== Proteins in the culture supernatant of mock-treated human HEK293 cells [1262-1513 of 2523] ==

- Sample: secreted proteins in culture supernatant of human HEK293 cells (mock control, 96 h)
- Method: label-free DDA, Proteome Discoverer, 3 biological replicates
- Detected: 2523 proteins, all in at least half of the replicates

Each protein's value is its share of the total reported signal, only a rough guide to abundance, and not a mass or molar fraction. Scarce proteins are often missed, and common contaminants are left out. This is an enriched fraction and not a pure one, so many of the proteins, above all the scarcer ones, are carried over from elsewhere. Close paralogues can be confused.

- YKT6 — 56 ppm
- TARDBP — 56 ppm
- PGRMC1 — 56 ppm
- PHB2 — 56 ppm
- LIMS1 — 55 ppm
- PRKAR1A — 55 ppm
- FTH1 — 55 ppm
- JAM3 — 55 ppm
- FXR1/FMR1/FXR2 — 55 ppm
- NICOL1 — 55 ppm
- SSRP1 — 55 ppm
- MTDH — 55 ppm
- ARHGAP1 — 55 ppm
- ADAMTS15 — 55 ppm
- LAMA5 — 55 ppm
- PSME2 — 55 ppm
- PDCD10 — 54 ppm
- PCSK6 — 54 ppm
- KLC4/KLC1/KLC2 — 54 ppm
- EIF3K — 54 ppm
- NUFIP2 — 54 ppm
- TATDN1 — 54 ppm
- TRIR — 54 ppm
- PEX19 — 54 ppm
- COX6B1 — 54 ppm
- PTPA — 54 ppm
- DLD — 54 ppm
- PITHD1 — 54 ppm
- GAP43 — 54 ppm
- CNOT9 — 54 ppm
- STX7 — 54 ppm
- TACC3 — 53 ppm
- NOLC1 — 53 ppm
- SH3GL1 — 53 ppm
- RBM26 — 53 ppm
- SMAP — 53 ppm
- ARF4 — 53 ppm
- B4GALT3 — 53 ppm
- DCTN3 — 53 ppm
- GSTM2 — 53 ppm
- RBM10 — 53 ppm
- UGGT1 — 53 ppm
- TMOD3/TMOD1 — 53 ppm
- CDKN2A — 52 ppm
- CDC5L — 52 ppm
- GALNT10 — 52 ppm
- MANBA/XPNPEP1 — 52 ppm
- XPOT — 52 ppm
- PSMD9 — 52 ppm
- NEK9 — 52 ppm
- CBR3/CBR1 — 52 ppm
- CHMP2A — 52 ppm
- UBE2I — 52 ppm
- RPL23 — 52 ppm
- NRAS — 52 ppm
- UBLCP1 — 51 ppm
- COL5A1 — 51 ppm
- EFNA5 — 51 ppm
- AIF1L — 51 ppm
- CPNE3 — 51 ppm
- MAP2K2/MAP2K1 — 51 ppm
- UCHL5 — 51 ppm
- MRPL12 — 50 ppm
- FAM136A — 50 ppm
- DKC1 — 50 ppm
- PAFAH1B2 — 50 ppm
- ERP29 — 50 ppm
- NRN1 — 50 ppm
- SF3B5 — 50 ppm
- UBA3 — 50 ppm
- LSR — 50 ppm
- ALDOC — 50 ppm
- CCDC25 — 50 ppm
- CHMP1A — 50 ppm
- S100A13 — 49 ppm
- PURA — 49 ppm
- GALM — 49 ppm
- RANBP3 — 49 ppm
- CUL2 — 49 ppm
- PPP3CA — 48 ppm
- LSM4 — 48 ppm
- CHID1 — 48 ppm
- RPL36 — 48 ppm
- GALNT16 — 48 ppm
- SCRN3 — 48 ppm
- ALDH16A1 — 48 ppm
- MCTS1 — 48 ppm
- PRRC2B/PRRC2C/PRRC2A — 48 ppm
- ATG3 — 48 ppm
- SNU13 — 48 ppm
- SLC7A5 — 48 ppm
- ABCF2 — 48 ppm
- SERPINH1 — 48 ppm
- CUL5 — 47 ppm
- SUMO2 — 47 ppm
- UROD — 47 ppm
- SH3GLB1 — 47 ppm
- TRAPPC3 — 47 ppm
- CRKL — 47 ppm
- SMS — 47 ppm
- TNFRSF21 — 47 ppm
- PTX3 — 46 ppm
- HMGN2 — 46 ppm
- ACBD3 — 46 ppm
- IWS1 — 46 ppm
- DR1 — 46 ppm
- QPRT — 46 ppm
- SERPINB1 — 46 ppm
- EXOSC6 — 46 ppm
- LSM14A — 46 ppm
- EIF4A2 — 46 ppm
- TBCD — 46 ppm
- UBR4 — 46 ppm
- ZC3HAV1 — 46 ppm
- NIF3L1 — 45 ppm
- NANS — 45 ppm
- ELAVL2/ELAVL1 — 45 ppm
- FBN3/FBN2 — 45 ppm
- KRT18 — 45 ppm
- COL26A1 — 45 ppm
- CDK5RAP3 — 45 ppm
- SFRP1 — 45 ppm
- RPL30 — 45 ppm
- COX17 — 45 ppm
- GNAS — 45 ppm
- PSIP1 — 44 ppm
- UPF1 — 44 ppm
- NAPA — 44 ppm
- RUFY1 — 44 ppm
- PYCR3 — 44 ppm
- SF3A3 — 44 ppm
- MSH2 — 44 ppm
- COPS6 — 44 ppm
- RPA3 — 44 ppm
- BTF3 — 44 ppm
- PRMT3 — 44 ppm
- HSPB1 — 44 ppm
- EPPK1/PLEC — 43 ppm
- DNAJA1 — 43 ppm
- PIN1 — 43 ppm
- GNL1 — 43 ppm
- BAX — 43 ppm
- MCMBP — 43 ppm
- MYO6 — 43 ppm
- SNAP23 — 43 ppm
- CCDC6 — 43 ppm
- CCN2 — 43 ppm
- NGFR — 43 ppm
- SF3B6 — 43 ppm
- SNRNP70 — 43 ppm
- PICALM — 43 ppm
- DLG1 — 42 ppm
- EXOSC8 — 42 ppm
- FAM50A — 42 ppm
- EIF4EBP1 — 42 ppm
- DPYSL5 — 42 ppm
- LGI2 — 42 ppm
- CHMP2B — 42 ppm
- CLNS1A — 42 ppm
- TPD52 — 42 ppm
- CWC15 — 42 ppm
- FKBP1A — 42 ppm
- SUPT5H — 42 ppm
- MAVS — 41 ppm
- CHCHD4 — 41 ppm
- HSPBP1 — 41 ppm
- MET — 41 ppm
- TNFRSF12A — 41 ppm
- ADAMTS8 — 41 ppm
- ADAR — 41 ppm
- PDCD4 — 41 ppm
- PPIC — 41 ppm
- CHMP4A — 41 ppm
- LOX — 41 ppm
- TRIP13 — 41 ppm
- LUC7L3 — 40 ppm
- BIN1 — 40 ppm
- SRP9 — 40 ppm
- UBE2E2/UBE2E1/UBE2E3 — 40 ppm
- UBL4A — 40 ppm
- SNW1 — 40 ppm
- CNPY2 — 40 ppm
- SNX1 — 40 ppm
- EFNB2 — 40 ppm
- RAB14 — 40 ppm
- ACACA — 40 ppm
- CRMP1/DPYSL3 — 40 ppm
- NUDCD2 — 39 ppm
- MTA2 — 39 ppm
- PCDH9 — 39 ppm
- BAG6 — 39 ppm
- DUT — 39 ppm
- SRSF9 — 39 ppm
- PFKP/PFKL — 39 ppm
- GPKOW — 39 ppm
- DNPEP — 39 ppm
- SMC4 — 39 ppm
- TIMM13 — 38 ppm
- MAP1LC3B — 38 ppm
- PAWR — 38 ppm
- RBM14 — 38 ppm
- ATP2B1/ATP2B4 — 38 ppm
- SNRPG — 38 ppm
- CKM/CKB — 38 ppm
- PCYT2 — 38 ppm
- C11orf54 — 38 ppm
- IQGAP2/IQGAP1 — 38 ppm
- UBQLN2 — 38 ppm
- FSTL4 — 38 ppm
- OSGEP — 38 ppm
- UBXN7 — 38 ppm
- CASC3 — 38 ppm
- RBM17 — 38 ppm
- TLE3 — 38 ppm
- MRTO4 — 37 ppm
- EPS15 — 37 ppm
- SCFD1 — 37 ppm
- RPL32 — 37 ppm
- CAMK1 — 37 ppm
- CRK — 37 ppm
- PCDH20 — 37 ppm
- MIX23 — 37 ppm
- PDCD2L — 37 ppm
- ILKAP — 37 ppm
- TWF2 — 37 ppm
- DDX46 — 37 ppm
- HNRNPH3 — 37 ppm
- PPA2 — 37 ppm
- RP2 — 36 ppm
- TIMM8B — 36 ppm
- SF3B4 — 36 ppm
- PPP6R3 — 36 ppm
- RALA — 36 ppm
- MCM5 — 36 ppm
- SRP68 — 36 ppm
- GNB2 — 36 ppm
- ATP1B3 — 36 ppm
- EXTL2 — 36 ppm
- MCAM — 36 ppm
- CLASP2 — 36 ppm
- OSBPL9 — 35 ppm
- PLRG1 — 35 ppm
- SEPHS1 — 35 ppm
- DDX5 — 35 ppm
- EIF1 — 35 ppm
- RPRD1B — 35 ppm
- CSTF1 — 35 ppm
- DPP9 — 35 ppm
- CYFIP2/CYFIP1 — 35 ppm
- CHD4 — 35 ppm
- DCTN1 — 34 ppm
- SMARCB1 — 34 ppm